Title: Homo sapiens LMNB2 (Lamin-B2) [Q03252] (entries 1 to 261 of 1309)

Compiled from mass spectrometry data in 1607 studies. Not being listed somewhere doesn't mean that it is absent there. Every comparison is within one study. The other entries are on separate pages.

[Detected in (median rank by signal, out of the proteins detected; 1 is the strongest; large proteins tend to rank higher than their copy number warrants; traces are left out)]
  pancreatic neuroendocrine neoplasm — rank 54 of 7000 (1 study)
  RH36 cells — rank 47 of 4300 (1 study)
  Hep3B2.1-7 cells — rank 60 of 6600 (1 study)
  proximal tubular epithelial cells — rank 64 of 6400 (1 study)
  gastric tumor tissue immune cells — rank 33 of 1600 (1 study)
  astrocytes (Homo sapiens with Human immunodeficiency virus 1 with Severe acute respiratory syndrome coronavirus 2) — rank 62 of 5600 (1 study)
  pericytes (Homo sapiens with Severe acute respiratory syndrome coronavirus 2) — rank 75 of 6500 (1 study)
  naive T cells — rank 72 of 5400 (1 study)
  CHME3 cells — rank 68 of 3800 (1 study)
  iPSC-derived retinal pigment epithelium — rank 97 of 7600 (1 study)
  pericytes (Homo sapiens with Human immunodeficiency virus 1 with Severe acute respiratory syndrome coronavirus 2) — rank 91 of 6500 (1 study)
  peripheral blood mononuclear cells — rank 87 of 5900 (5 studies, 17 to 520)
  astrocytes (Homo sapiens with Severe acute respiratory syndrome coronavirus 2) — rank 85 of 5600 (1 study)
  HSMM-C3 cells — rank 74 of 4100 (1 study)
  embryoid bodies — rank 100 of 7200 (1 study)
  N/TERT-1 keratinocytes — rank 100 of 6900 (1 study)
  CD4+ T cells — rank 64 of 2700 (5 studies, 29 to 540)
  CD34+ hematopoietic stem/progenitor cells — rank 100 of 7000 (1 study)
  neural retina — rank 38 of 810 (1 study)
  gastric tumor tissue — rank 52 of 1500 (1 study)
  Purkinje cells — rank 80 of 3400 (1 study)
  craniopharyngioma — rank 86 of 3600 (1 study)
  CD4+CCR6+ T cells — rank 100 of 5000 (1 study)
  tumor — rank 120 of 6200 (1 study)
  memory T cells — rank 110 of 5500 (1 study)
  iPSC-derived cardioids — rank 100 of 4600 (1 study)
  1BR3-hTERT cells — rank 130 of 7400 (1 study)
  MAST109 cells — rank 140 of 8700 (1 study)
  placental villi — rank 88 of 3200 (1 study)
  GSC456 glioblastoma stem cells — rank 130 of 7000 (1 study)
  testis — rank 98 of 3900 (2 studies, 75 to 120)
  cortical organoids — rank 110 of 4800 (5 studies, 86 to 290)
  Hs 578T cells — rank 120 of 5600 (2 studies, 70 to 180)
  placental villi (Homo sapiens with Zika virus) — rank 94 of 3200 (1 study)
  Mast97 cells — rank 160 of 8700 (1 study)
  conventional CD4+ T cells — rank 91 of 3000 (1 study)
  gastric tumor stroma — rank 66 of 1500 (1 study)
  pericytes — rank 140 of 6500 (1 study)
  KM12L4a cells — rank 130 of 5600 (1 study)
  HBLAK cells — rank 84 of 2400 (1 study)
  metastatic tumor — rank 80 of 2100 (1 study)
  bone marrow plasma cells — rank 120 of 4900 (2 studies, 60 to 190)
  iPSC-derived neural cells — rank 160 of 8300 (1 study)
  fibroblasts (Homo sapiens with Human betaherpesvirus 5) — rank 150 of 6900 (1 study)
  NCM460 cells — rank 66 of 1300 (1 study)
  MD55A3 cells — rank 160 of 7700 (1 study)
  iPSC-derived podocytes — rank 110 of 3400 (1 study)
  chronic lymphocytic leukemia cells — rank 120 of 3800 (3 studies, 110 to 140)
  medulloblastoma — rank 160 of 7700 (2 studies, 160 to 170)
  retinal pigment epithelium — rank 160 of 7100 (1 study)
  DKFZ-BT66 cells — rank 140 of 5700 (1 study)
  CD3+ T cells — rank 110 of 3100 (1 study)
  giant cell tumor of bone cells — rank 160 of 7000 (1 study)
  1411H cells — rank 87 of 2100 (1 study)
  T2 cells — rank 130 of 4700 (1 study)
  myospheres — rank 96 of 2500 (1 study)
  medulloblastoma tumor — rank 180 of 8300 (1 study)
  HaCaT cells (Homo sapiens with Human alphaherpesvirus 1) — rank 150 of 5800 (1 study)
  acute myeloid leukemia cells — rank 130 of 4300 (1 study)
  SNU-423 cells — rank 170 of 6600 (1 study)
  iPSC-derived cortical neurons — rank 150 of 5500 (2 studies, 130 to 180)
  ABC-1 cells — rank 120 of 3300 (1 study)
  KCNR cells — rank 200 of 8700 (1 study)
  naive B cells — rank 120 of 3300 (2 studies)
  neurons — rank 160 of 5800 (1 study)
  Flp-In T-REx 293 cells — rank 200 of 8300 (1 study)
  small airway — rank 110 of 2600 (1 study)
  regulatory T cells — rank 120 of 3100 (1 study)
  nasal epithelium ALI culture — rank 140 of 4300 (1 study)
  PNT1A cells — rank 160 of 5300 (1 study)
  NCI-H929 cells — rank 200 of 8500 (1 study)
  dermis — rank 110 of 2300 (3 studies, 100 to 330)
  TIG-3 cells — rank 180 of 6700 (1 study)
  BPH1 cells — rank 90 of 1600 (1 study)
  EA.hy926 cells — rank 200 of 7900 (2 studies, 76 to 330)
  ovary — rank 140 of 3600 (2 studies, 44 to 230)
  nasal epithelium ALI culture (Homo sapiens with Severe acute respiratory syndrome coronavirus 2) — rank 150 of 4300 (1 study)
  exocrine pancreas parenchyma — rank 110 of 2500 (1 study)
  midbrain organoids — rank 150 of 4400 (2 studies, 140 to 160)
  Huh7 cells (Homo sapiens with SARS coronavirus) — rank 190 of 6500 (1 study)
  SF188 cells — rank 120 of 2800 (1 study)
  iris — rank 130 of 2800 (1 study)
  MDA-MB-435 cells — rank 110 of 2000 (1 study)
  DKFZ-BT40 cells — rank 180 of 5600 (1 study)
  SEM cells — rank 220 of 8100 (1 study)
  tumor pericytes — rank 180 of 5600 (1 study)
  RD cells — rank 220 of 7700 (2 studies, 110 to 330)
  low-grade serous ovarian carcinoma cell lines — rank 180 of 5500 (1 study)
  umbilical cord blood — rank 120 of 2200 (1 study)
  OECM-1 cells — rank 200 of 6700 (1 study)
  endothelial cells — rank 160 of 4300 (1 study)
  synovial membrane — rank 210 of 7000 (1 study)
  JJN-3 cells — rank 230 of 8400 (1 study)
  peripheral blood AML blasts — rank 190 of 5500 (1 study)
  SKOV3-IP1 cells — rank 200 of 6300 (1 study)
  honeycomb cyst airway — rank 150 of 3500 (1 study)
  TEX cells — rank 210 of 6800 (1 study)
  cancer cell lines — rank 210 of 6900 (2 studies, 120 to 310)
  CD8+ T cells — rank 120 of 2100 (3 studies, 120 to 510)
  mesangial cells — rank 220 of 6800 (1 study)
  embryonic stem cells — rank 220 of 7100 (6 studies, 140 to 770)
  A549 cells (Homo sapiens with Human adenovirus C serotype 5) — rank 200 of 5600 (1 study)
  trophectoderm-like cells — rank 240 of 8600 (1 study)
  OMM2.3 cells — rank 150 of 3300 (1 study)
  breast cell lines — rank 130 of 2300 (1 study)
  ovarian carcinoma — rank 180 of 4400 (1 study)
  valve interstitial cells — rank 240 of 7600 (1 study)
  HFFF-TERT fibroblasts — rank 220 of 6900 (2 studies, 190 to 260)
  OKF6/TERT1 cells — rank 180 of 4100 (1 study)
  nasal mucosa — rank 140 of 2400 (2 studies, 78 to 190)
  KYSE-270 cells — rank 250 of 8300 (1 study)
  fibroblasts (Homo sapiens with Murine respirovirus) — rank 240 of 7300 (1 study)
  Burkitt lymphoma tumor — rank 190 of 4900 (1 study)
  HFFF2 cells — rank 230 of 6700 (1 study)
  thyroid gland — rank 180 of 4000 (3 studies, 160 to 280)
  dentate gyrus — rank 200 of 4900 (1 study)
  coronary artery — rank 83 of 880 (1 study)
  double-positive cells — rank 210 of 5800 (1 study)
  LS180 cells — rank 300 of 11000 (1 study)
  HFFF-TERT fibroblasts (Homo sapiens with Vaccinia virus) — rank 240 of 6900 (2 studies, 210 to 270)
  Huh7 cells (Homo sapiens with MERS coronavirus) — rank 240 of 6900 (1 study)
  SCC13 cells — rank 190 of 4400 (1 study)
  pluripotent stem cell-derived neurons — rank 180 of 4100 (1 study)
  SU.86.86 cells — rank 260 of 7900 (1 study)
  iPSC-derived neuronal cells — rank 250 of 7600 (1 study)
  TT cells — rank 260 of 8100 (1 study)
  neural progenitor cells — rank 220 of 5700 (5 studies, 130 to 360)
  perirhinal cortex — rank 210 of 4900 (1 study)
  osteosarcoma cells — rank 250 of 7100 (1 study)
  VM-Cub-1 cells — rank 140 of 2400 (1 study)
  epithelium overlying fibroblastic foci — rank 150 of 2500 (1 study)
  bone marrow leukemic blasts — rank 140 of 2200 (1 study)
  293T cells (Homo sapiens with Severe acute respiratory syndrome coronavirus 2) — rank 260 of 7600 (1 study)
  breast lobules — rank 90 of 900 (1 study)
  NALM-6 cells — rank 270 of 8100 (1 study)
  HFFF-TERT fibroblasts (Homo sapiens with human cytomegalovirus) — rank 230 of 5800 (1 study)
  KMS-34 cells — rank 210 of 4700 (1 study)
  SK-N-BE(2) cells (Homo sapiens with Human alphaherpesvirus 3) — rank 230 of 5600 (1 study)
  thymus — rank 170 of 3100 (1 study)
  cerebellum — rank 190 of 3700 (5 studies, 77 to 340)
  iPSC-derived astrocytes (Homo sapiens with JC polyomavirus) — rank 270 of 7600 (1 study)
  ventricular zone — rank 160 of 2600 (1 study)
  RD cells (Homo sapiens with Enterovirus A71) — rank 160 of 2600 (1 study)
  pluripotent stem cells — rank 230 of 5600 (1 study)
  MCF7 and T47D cells — rank 270 of 7400 (1 study)
  C-28/I2 cells — rank 190 of 3800 (1 study)
  cortical plate — rank 160 of 2600 (1 study)
  OV231 cells — rank 260 of 7200 (1 study)
  retina — rank 200 of 4100 (2 studies, 88 to 310)
  chorionic villi — rank 110 of 1100 (2 studies, 97 to 120)
  neural stem cells — rank 290 of 8400 (2 studies, 260 to 310)
  spleen — rank 180 of 3200 (1 study)
  ERα-CALUX cells — rank 220 of 4700 (1 study)
  NCI-H23 cells — rank 230 of 5400 (2 studies, 200 to 260)
  SW480 and SW620 cells — rank 190 of 3700 (1 study)
  hCMEC/D3 cells — rank 240 of 5500 (2 studies, 140 to 330)
  kidney tubules — rank 220 of 5000 (1 study)
  kidney organoids — rank 200 of 3800 (2 studies, 150 to 240)
  intermediate monocytes — rank 210 of 4100 (1 study)
  U1 cells (Homo sapiens with Human immunodeficiency virus 1) — rank 260 of 6400 (1 study)
  induced regulatory T cells — rank 190 of 3500 (1 study)
  AC16 cells (Homo sapiens with Severe acute respiratory syndrome coronavirus 2) — rank 220 of 4400 (1 study)
  entorhinal cortex — rank 230 of 4800 (1 study)
  SNU-387 cells — rank 260 of 6300 (2 studies)
  astrocytes — rank 210 of 4000 (3 studies, 120 to 580)
  cartilage chondrocytes — rank 180 of 3100 (1 study)
  luminal progenitor cells — rank 260 of 5800 (1 study)
  LNCaP AI cells — rank 280 of 6700 (1 study)
  hESC-derived organoids — rank 280 of 7200 (1 study)
  prostate — rank 170 of 2500 (5 studies, 55 to 750)
  HFF-1 cells (Homo sapiens with Human betaherpesvirus 5) — rank 240 of 5100 (1 study)
  naive pluripotent stem cells — rank 220 of 4300 (1 study)
  PeTa cells — rank 210 of 3700 (1 study)
  peripheral blood leukemia cells — rank 260 of 5600 (3 studies, 210 to 260)
  SK-N-SH cells (Homo sapiens with Severe acute respiratory syndrome coronavirus 2) — rank 240 of 4600 (1 study)
  skin tumor — rank 210 of 3500 (2 studies, 68 to 350)
  dermal microvascular endothelial cells — rank 290 of 6700 (2 studies, 220 to 350)
  prostate tumor orthograft (Homo sapiens with Mus musculus) — rank 190 of 3000 (1 study)
  fibroblasts — rank 270 of 5700 (6 studies, 170 to 810)
  breast — rank 180 of 2600 (5 studies, 110 to 390)
  internal thoracic artery endothelial cells — rank 190 of 3000 (1 study)
  BT-549 cells — rank 270 of 5900 (4 studies, 220 to 1100)
  BJ-5ta cells — rank 290 of 6400 (1 study)
  glomerulus — rank 150 of 1600 (6 studies, 82 to 370)
  SK-OV-3 cells — rank 230 of 3900 (5 studies, 150 to 460)
  olfactory neuroepithelial cells — rank 200 of 2900 (1 study)
  cerebral organoids — rank 270 of 5400 (9 studies, middle half 140 to 290)
  low-grade serous ovarian cancer cells — rank 210 of 3400 (1 study)
  KBM-7 cells — rank 320 of 7500 (1 study)
  neuroblastoma cells — rank 190 of 2700 (2 studies, 130 to 260)
  cancer-associated fibroblasts — rank 300 of 6700 (2 studies, 210 to 390)
  ileum — rank 220 of 3500 (1 study)
  BT40 cells — rank 250 of 4600 (1 study)
  Ewing sarcoma cells — rank 320 of 7300 (1 study)
  aortic smooth muscle cells — rank 270 of 5300 (1 study)
  RMG-1 cells — rank 190 of 2500 (1 study)
  gastric cancer cell lines — rank 320 of 7500 (1 study)
  HCA2 fibroblasts — rank 160 of 2000 (1 study)
  brainstem organoids — rank 200 of 3000 (1 study)
  glioblastoma stem cells — rank 200 of 2900 (2 studies, 130 to 280)
  urothelial tumoroids — rank 230 of 3800 (1 study)
  HCT116 cells — rank 270 of 5100 (34 studies, middle half 220 to 370)
  mobilized peripheral blood CD34+ cells — rank 350 of 8300 (1 study)
  skull — rank 250 of 4200 (2 studies, 240 to 250)
  NCI-H1975 cells — rank 280 of 5500 (2 studies, 250 to 320)
  iPSC-derived skeletal muscle cells — rank 130 of 1200 (1 study)
  pancreatic β-like cell spheroids — rank 190 of 2400 (1 study)
  cortical neurons — rank 180 of 2200 (1 study)
  SW48 cells — rank 220 of 3400 (1 study)
  uterosacral ligament — rank 110 of 870 (1 study)
  NCI-H660 cells — rank 380 of 9500 (1 study)
  U251 cells — rank 290 of 5400 (3 studies, 190 to 320)
  pancreatic stroma — rank 180 of 2000 (1 study)
  adipose tissue mast cells — rank 220 of 3000 (1 study)
  SW1710 cells — rank 200 of 2500 (1 study)
  SK-MEL-147 cells — rank 360 of 8000 (1 study)
  lymphoblastoid cells — rank 240 of 3600 (2 studies, 210 to 280)
  cervical squamous cell carcinoma cells — rank 320 of 6300 (1 study)
  LM2 cells — rank 340 of 7400 (1 study)
  right atrium — rank 290 of 5200 (2 studies, 220 to 370)
  HAP1 cells — rank 340 of 7000 (12 studies, middle half 280 to 490)
  A673 cells — rank 310 of 5900 (2 studies, 300 to 320)
  stem cell-derived cerebral organoids — rank 300 of 5600 (1 study)
  mammary xenograft tumor (Homo sapiens with Mus musculus) — rank 370 of 8100 (1 study)
  mitral valve — rank 180 of 1900 (2 studies, 170 to 180)
  alveoli — rank 150 of 1400 (1 study)
  HT-1080 cells — rank 290 of 5000 (5 studies, 120 to 700)
  colorectal adenoma — rank 300 of 5200 (2 studies, 280 to 320)
  SK-MEL-28 cells — rank 340 of 7000 (2 studies, 320 to 370)
  EBC-1 cells — rank 290 of 5000 (2 studies, 110 to 480)
  GP2d cells — rank 330 of 6200 (1 study)
  AML blasts — rank 320 of 5800 (2 studies, 270 to 360)
  skeletal muscle organoids — rank 130 of 920 (1 study)
  D283 Med cells — rank 410 of 9600 (1 study)
  RCC4 cells — rank 330 of 6300 (1 study)
  epidermal keratinocytes — rank 240 of 3400 (2 studies, 230 to 260)
  adrenal gland — rank 330 of 6300 (3 studies, 220 to 490)
  lung — rank 230 of 3100 (11 studies, middle half 210 to 340)
  MIA PaCa-2 cells — rank 300 of 5100 (13 studies, middle half 240 to 460)
  iPSC-derived cardiac cells — rank 350 of 6800 (1 study)
  451Lu cells — rank 270 of 4000 (1 study)
  pancreatic tumor — rank 300 of 5100 (4 studies, 200 to 410)
  fibroblasts (Homo sapiens with human cytomegalovirus) — rank 340 of 6600 (1 study)
  peripheral blood leukocytes — rank 270 of 4100 (1 study)
  skull bone marrow — rank 280 of 4300 (1 study)
  kidney tubulointerstitium — rank 350 of 6800 (1 study)
  SH-SY5Y cells — rank 360 of 7100 (16 studies, middle half 160 to 570)
  pancreatic cancer cells — rank 340 of 6300 (3 studies, 59 to 590)
  ovarian tumor — rank 370 of 7300 (3 studies, 290 to 810)
  pancreatic tumor epithelium — rank 240 of 3200 (1 study)
  lung airway cells — rank 170 of 1500 (1 study)
  stem cell-derived islets — rank 300 of 4700 (1 study)
  CHP-212 cells — rank 190 of 1900 (1 study)
  kidney tubular epithelial cells — rank 420 of 9200 (1 study)
  CA1 region of hippocampus — rank 320 of 5300 (1 study)
  HFFF-TERT fibroblasts (Homo sapiens with Human betaherpesvirus 5) — rank 370 of 7000 (2 studies, 220 to 520)
  cerebellar cortex — rank 150 of 1100 (2 studies, 140 to 160)
  iPSC-derived astrocytes — rank 370 of 6800 (4 studies, 65 to 630)
  skin mast cells — rank 240 of 2900 (1 study)
  NB1 cells — rank 410 of 8300 (2 studies, 180 to 630)
  umbilical vein endothelial cells — rank 290 of 4100 (6 studies, 250 to 1800)